Title: APZ42_022678 (Eukaryotic translation initiation factor 3 subunit G), Daphnia magna

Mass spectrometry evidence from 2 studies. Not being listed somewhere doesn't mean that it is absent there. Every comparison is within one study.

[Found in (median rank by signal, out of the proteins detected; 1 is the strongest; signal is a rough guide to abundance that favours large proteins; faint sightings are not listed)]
  gut: rank 620 of 5000 (1 study)
  whole body: rank 900 of 4400 (1 study)
  whole organism: rank 1100 of 2300 (1 study)